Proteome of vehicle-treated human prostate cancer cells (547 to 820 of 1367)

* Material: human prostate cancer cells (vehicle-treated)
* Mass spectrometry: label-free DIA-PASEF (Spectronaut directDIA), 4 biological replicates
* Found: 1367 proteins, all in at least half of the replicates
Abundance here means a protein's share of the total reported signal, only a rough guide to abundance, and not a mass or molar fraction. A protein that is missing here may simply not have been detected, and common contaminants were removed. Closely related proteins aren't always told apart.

Gene	Protein	Abundance (ppm)
DDX27	Probable ATP-dependent RNA helicase DDX27	180
MIA2	Melanoma inhibitory activity protein 2	180
NUCB2	Nucleobindin-2	180
PPA2	Inorganic pyrophosphatase 2, mitochondrial	180
GOLM1	Golgi membrane protein 1	180
CLPX	ATP-dependent clpX-like chaperone, mitochondrial	180
LDHB	L-lactate dehydrogenase B chain	180
API5	Apoptosis inhibitor 5	180
PSME1	Proteasome activator complex subunit 1	180
ESYT2	Extended synaptotagmin-2	180
SLC3A2	Amino acid transporter heavy chain SLC3A2	180
NDUFA7	NADH dehydrogenase [ubiquinone] 1 alpha subcomplex subunit 7	180
MRPL16	Large ribosomal subunit protein uL16m	180
NDUFS5	NADH dehydrogenase [ubiquinone] iron-sulfur protein 5	180
GOLM2	Protein GOLM2	170
PTGES2	Prostaglandin E synthase 2	170
IARS1	Isoleucine--tRNA ligase, cytoplasmic	170
SLC25A18/SLC25A22	Mitochondrial glutamate carrier 2	170
REEP5	Receptor expression-enhancing protein 5	170
ATL3	Atlastin-3	170
RAB18	Ras-related protein Rab-18	170
LARS1	Leucine--tRNA ligase, cytoplasmic	170
RHOT1	Mitochondrial Rho GTPase 1	170
DDX50	ATP-dependent RNA helicase DDX50	170
MDH1	Malate dehydrogenase, cytoplasmic	170
DDX5	Probable ATP-dependent RNA helicase DDX5	170
ATP6AP2	Renin receptor	170
RAB10	Ras-related protein Rab-10	170
SFXN1	Sideroflexin-1	170
SPRYD4	SPRY domain-containing protein 4	170
CLTC	Clathrin heavy chain 1	170
CPD	Carboxypeptidase D	170
DDX47	Probable ATP-dependent RNA helicase DDX47	170
SSRP1	FACT complex subunit SSRP1	170
ALCAM	CD166 antigen	170
NENF	Neudesin	170
SCFD1	Sec1 family domain-containing protein 1	160
LRRC47	Leucine-rich repeat-containing protein 47	160
CDH1	Cadherin-1	160
SEC63	Translocation protein SEC63 homolog	160
OXA1L	Mitochondrial inner membrane protein OXA1L	160
HNRNPL	Heterogeneous nuclear ribonucleoprotein L	160
NSF	Vesicle-fusing ATPase	160
DARS1	Aspartate--tRNA ligase, cytoplasmic	160
TOM1L2	TOM1-like protein 2	160
APRT	Adenine phosphoribosyltransferase	160
CSE1L	Exportin-2	160
TRA2B	Transformer-2 protein homolog beta	160
PPP2R1A	Serine/threonine-protein phosphatase 2A 65 kDa regulatory subunit A alpha isoform	160
RPL32	Large ribosomal subunit protein eL32	160
DHODH	Dihydroorotate dehydrogenase (quinone), mitochondrial	160
MCAT	Malonyl-CoA-acyl carrier protein transacylase, mitochondrial	160
PAICS	Bifunctional phosphoribosylaminoimidazole carboxylase/phosphoribosylaminoimidazole succinocarboxamide synthetase	160
CTNND1	Catenin delta-1	160
EFTUD2	116 kDa U5 small nuclear ribonucleoprotein component	160
LYPLA1	Acyl-protein thioesterase 1	150
TIA1	Cytotoxic granule associated RNA binding protein TIA1	150
PLXNB2	Plexin-B2	150
GCN1	Stalled ribosome sensor GCN1	150
PRRC2A	Protein PRRC2A	150
RDH13	Retinol dehydrogenase 13	150
FAM120A	Constitutive coactivator of PPAR-gamma-like protein 1	150
DARS2	Aspartate--tRNA ligase, mitochondrial	150
USP14	Ubiquitin carboxyl-terminal hydrolase 14	150
PRPF8	Pre-mRNA-processing-splicing factor 8	150
SLC4A4	Electrogenic sodium bicarbonate cotransporter 1	150
RAB14	Ras-related protein Rab-14	150
PABPC4	Polyadenylate-binding protein 4	150
DNAJC11	DnaJ homolog subfamily C member 11	150
SLC25A24	Mitochondrial adenyl nucleotide antiporter SLC25A24	150
RRP12	RRP12-like protein	150
NDUFB4	NADH dehydrogenase [ubiquinone] 1 beta subcomplex subunit 4	150
MRPL9	Large ribosomal subunit protein bL9m	150
AAAS	Aladin	150
ALDOA	Fructose-bisphosphate aldolase A	150
GTPBP10	GTP-binding protein 10	150
SAR1A/SAR1B	Small COPII coat GTPase SAR1A	150
ARCN1	Coatomer subunit delta	150
DDRGK1	DDRGK domain-containing protein 1	150
ATP13A1	Endoplasmic reticulum transmembrane helix translocase	150
COPB2	Coatomer subunit beta'	150
PRDX4	Peroxiredoxin-4	150
SCARB2	Lysosome membrane protein 2	150
SSB	Lupus La protein	150
SRM	Spermidine synthase	140
TFAM	Transcription factor A, mitochondrial	140
PDIA5	Protein disulfide-isomerase A5	140
TM9SF4	Transmembrane 9 superfamily member 4	140
IMPDH2	Inosine-5'-monophosphate dehydrogenase 2	140
RFC5	Replication factor C subunit 5	140
THRAP3	Thyroid hormone receptor-associated protein 3	140
GPD2	Glycerol-3-phosphate dehydrogenase, mitochondrial	140
SMC1A	Structural maintenance of chromosomes protein 1A	140
RAB6A	Ras-related protein Rab-6A	140
MRPL11	Large ribosomal subunit protein uL11m	140
MRPS16	Small ribosomal subunit protein bS16m	140
MTHFD1L	Monofunctional C1-tetrahydrofolate synthase, mitochondrial	140
DHX15	ATP-dependent RNA helicase DHX15	140
TXNRD1	Thioredoxin reductase 1, cytoplasmic	140
ATP2B1	Plasma membrane calcium-transporting ATPase 1	130
HOGA1	4-hydroxy-2-oxoglutarate aldolase, mitochondrial	130
DNAJC19	Mitochondrial import inner membrane translocase subunit TIM14	130
DDX54	ATP-dependent RNA helicase DDX54	130
SERBP1	SERPINE1 mRNA-binding protein 1	130
TMED2	Transmembrane emp24 domain-containing protein 2	130
MRPL47	Large ribosomal subunit protein uL29m	130
UGT2B17	UDP-glucuronosyltransferase 2B17	130
ACIN1	Apoptotic chromatin condensation inducer in the nucleus	130
GARS1	Glycine--tRNA ligase	130
DNASE2	Deoxyribonuclease-2-alpha	130
NOLC1	Nucleolar and coiled-body phosphoprotein 1	130
RPL14	Large ribosomal subunit protein eL14	130
HSD17B8	(3R)-3-hydroxyacyl-CoA dehydrogenase	130
H2AZ1/H2AZ2	Histone H2A.Z	130
CYB5A	Cytochrome b5	130
GATC	Glutamyl-tRNA(Gln) amidotransferase subunit C, mitochondrial	130
ASAH1	Acid ceramidase	130
RBBP4	Histone-binding protein RBBP4	130
SLC12A2	Solute carrier family 12 member 2	130
ETHE1	Persulfide dioxygenase ETHE1, mitochondrial	130
CLCC1	Chloride channel CLIC-like protein 1	130
NADK2	NAD kinase 2, mitochondrial	130
COMT	Catechol O-methyltransferase	120
GSPT1	Eukaryotic peptide chain release factor GTP-binding subunit ERF3A	120
NAP1L1	Nucleosome assembly protein 1-like 1	120
SNRPF	Small nuclear ribonucleoprotein F	120
KPNB1	Importin subunit beta-1	120
FAM162A	Protein FAM162A	120
VTA1	Vacuolar protein sorting-associated protein VTA1 homolog	120
AP2A1	AP-2 complex subunit alpha-1	120
GSTZ1	Maleylacetoacetate isomerase	120
LLPH	Protein LLP homolog	120
VAT1	Synaptic vesicle membrane protein VAT-1 homolog	120
PLD3	5'-3' exonuclease PLD3	120
HDLBP	Vigilin	120
MRPL44	Large ribosomal subunit protein mL44	120
FAM3C	Protein FAM3C	120
GLS	Glutaminase kidney isoform, mitochondrial	120
PDCD11	Protein RRP5 homolog	120
MARS1	Methionine--tRNA ligase, cytoplasmic	120
HARS2	Histidine--tRNA ligase, mitochondrial	120
VAPB	Vesicle-associated membrane protein-associated protein B/C	120
TRIM25	E3 ubiquitin/ISG15 ligase TRIM25	120
RAD23B	UV excision repair protein RAD23 homolog B	120
PLBD2	Putative phospholipase B-like 2	120
NDUFB5	NADH dehydrogenase [ubiquinone] 1 beta subcomplex subunit 5, mitochondrial	120
PMPCA	Mitochondrial-processing peptidase subunit alpha	120
SURF6	Surfeit locus protein 6	120
RBM8A	RNA-binding protein 8A	120
CPT2	Carnitine O-palmitoyltransferase 2, mitochondrial	120
HNRNPAB	Heterogeneous nuclear ribonucleoprotein A/B	120
HNRNPF	Heterogeneous nuclear ribonucleoprotein F	120
RCC1	Regulator of chromosome condensation	120
EIF2S2	Eukaryotic translation initiation factor 2 subunit 2	120
UGT2B15	UDP-glucuronosyltransferase 2B15	110
LAMB2	Laminin subunit beta-2	110
ABCB6	ATP-binding cassette sub-family B member 6	110
IDH3G	Isocitrate dehydrogenase [NAD] subunit gamma, mitochondrial	110
HDHD5	Haloacid dehalogenase-like hydrolase domain-containing 5	110
ECSIT	Evolutionarily conserved signaling intermediate in Toll pathway, mitochondrial	110
NPC1	NPC intracellular cholesterol transporter 1	110
SPTAN1	Spectrin alpha chain, non-erythrocytic 1	110
NARS1	Asparagine--tRNA ligase, cytoplasmic	110
ACAD9	Complex I assembly factor ACAD9, mitochondrial	110
WDR12	Ribosome biogenesis protein WDR12	110
FOXRED1	FAD-dependent oxidoreductase domain-containing protein 1	110
GCDH	Glutaryl-CoA dehydrogenase, mitochondrial	110
GLG1	Golgi apparatus protein 1	110
MAP1B	Microtubule-associated protein 1B	110
ST3GAL1	CMP-N-acetylneuraminate-beta-galactosamide-alpha-2,3-sialyltransferase 1	110
RTRAF	RNA transcription, translation and transport factor protein	110
SMARCA5	SWI/SNF-related matrix-associated actin-dependent regulator of chromatin subfamily A member 5	110
YWHAZ	14-3-3 protein zeta/delta	110
PDS5B	Sister chromatid cohesion protein PDS5 homolog B	110
SRP54	Signal recognition particle subunit SRP54	110
ACADSB	Short/branched chain specific acyl-CoA dehydrogenase, mitochondrial	110
MRPS28	Small ribosomal subunit protein bS1m	110
CCDC124	Coiled-coil domain-containing protein 124	110
ECHDC3	Enoyl-CoA hydratase domain-containing protein 3, mitochondrial	110
MRPS30	Large ribosomal subunit protein mL65	110
ATXN2L	Ataxin-2-like protein	110
AARS1	Alanine--tRNA ligase, cytoplasmic	110
ANK3	Ankyrin-3	110
CAND1	Cullin-associated NEDD8-dissociated protein 1	110
PSPC1	Paraspeckle component 1	110
SLC25A1	Tricarboxylate transport protein, mitochondrial	110
SELENBP1	Methanethiol oxidase	110
NME2	Nucleoside diphosphate kinase B	110
MRPS23	Small ribosomal subunit protein mS23	100
RUVBL2	RuvB-like 2	100
ITGB1	Integrin beta-1	100
MRPL13	Large ribosomal subunit protein uL13m	100
CCDC51	Mitochondrial potassium channel	100
GLO1	Lactoylglutathione lyase	100
SDHA	Succinate dehydrogenase [ubiquinone] flavoprotein subunit, mitochondrial	100
BCKDK	Branched-chain alpha-ketoacid dehydrogenase kinase	100
YME1L1	ATP-dependent zinc metalloprotease YME1L1	100
MAGOH/MAGOHB	Protein mago nashi homolog	100
RAB9A	Ras-related protein Rab-9A	100
CAPRIN1	Caprin-1	100
RPL36	Large ribosomal subunit protein eL36	100
NDUFA4	Cytochrome c oxidase subunit NDUFA4	100
PRKACA	cAMP-dependent protein kinase catalytic subunit alpha	100
NAPG	Gamma-soluble NSF attachment protein	100
PCNA	Proliferating cell nuclear antigen	100
AHCY	Adenosylhomocysteinase	100
ASNS	Asparagine synthetase [glutamine-hydrolyzing]	99
RCN1	Reticulocalbin-1	99
PEX14	Peroxisomal membrane protein PEX14	99
FUBP1	Far upstream element-binding protein 1	98
BCLAF1	Bcl-2-associated transcription factor 1	98
ACOT9	Acyl-coenzyme A thioesterase 9, mitochondrial	98
MAK16	Protein MAK16 homolog	98
GSS	Glutathione synthetase	98
HNRNPH3	Heterogeneous nuclear ribonucleoprotein H3	98
SQOR	Sulfide:quinone oxidoreductase, mitochondrial	98
POR	NADPH--cytochrome P450 reductase	97
EIF4G1	Eukaryotic translation initiation factor 4 gamma 1	97
DDX6	Probable ATP-dependent RNA helicase DDX6	96
RPS5	Small ribosomal subunit protein uS7	96
MRPS7	Small ribosomal subunit protein uS7m	96
FASTKD2	FAST kinase domain-containing protein 2, mitochondrial	96
TXNRD2	Thioredoxin reductase 2, mitochondrial	96
DECR2	Peroxisomal 2,4-dienoyl-CoA reductase [(3E)-enoyl-CoA-producing]	95
COA3	Cytochrome c oxidase assembly factor 3 homolog, mitochondrial	95
CANT1	Soluble calcium-activated nucleotidase 1	94
SGPL1	Sphingosine-1-phosphate lyase 1	94
NAT10	RNA cytidine acetyltransferase	94
BLVRB	Flavin reductase (NADPH)	94
NOL11	Nucleolar protein 11	93
EBNA1BP2	Probable rRNA-processing protein EBP2	93
TOLLIP	Toll-interacting protein	93
OLA1	Obg-like ATPase 1	92
NDUFV1	NADH dehydrogenase [ubiquinone] flavoprotein 1, mitochondrial	92
UPF1	Regulator of nonsense transcripts 1	92
PSMA7	Proteasome subunit alpha type-7	92
ATP6AP1	V-type proton ATPase subunit S1	91
SCO1	Protein SCO1 homolog, mitochondrial	91
APEH	Acylamino-acid-releasing enzyme	91
MDC1	Mediator of DNA damage checkpoint protein 1	91
GRHPR	Glyoxylate reductase/hydroxypyruvate reductase	91
CIRBP	Cold-inducible RNA-binding protein	90
DSP	Desmoplakin	90
MTA2	Metastasis-associated protein MTA2	90
WDR3	WD repeat-containing protein 3	90
MYL6	Myosin light polypeptide 6	90
CHD4	Chromodomain-helicase-DNA-binding protein 4	90
DAG1	Dystroglycan 1	89
LRPAP1	Alpha-2-macroglobulin receptor-associated protein	89
GGT3P/GGT1/GGT2P	Putative glutathione hydrolase 3 proenzyme	89
RDX	Radixin	88
FKBP8	Peptidyl-prolyl cis-trans isomerase FKBP8	88
IDH3A	Isocitrate dehydrogenase [NAD] subunit alpha, mitochondrial	88
SCO2	Protein SCO2 homolog, mitochondrial	88
NIPSNAP1	Protein NipSnap homolog 1	87
GNS	N-acetylglucosamine-6-sulfatase	87
TOP2A	DNA topoisomerase 2-alpha	87
RTCB	RNA-splicing ligase RtcB homolog	87
CHID1	Chitinase domain-containing protein 1	87
SRPRA	Signal recognition particle receptor subunit alpha	86
PLOD3	Multifunctional procollagen lysine hydroxylase and glycosyltransferase LH3	86
DHCR24	Delta(24)-sterol reductase	86
SRRM2	Serine/arginine repetitive matrix protein 2	86
LSS	Lanosterol synthase	86
CELF1	CUGBP Elav-like family member 1	85
MRPS26	Small ribosomal subunit protein mS26	85
CRYZ	Quinone oxidoreductase	85
CCT4	T-complex protein 1 subunit delta	85
TBRG4	FAST kinase domain-containing protein 4	85
CD47	Leukocyte surface antigen CD47	84
IMP3	U3 small nucleolar ribonucleoprotein protein IMP3	84
PAM16	Mitochondrial import inner membrane translocase subunit TIM16	84
ATAD2	ATPase family AAA domain-containing protein 2	84
TIAL1	Nucleolysin TIAR	83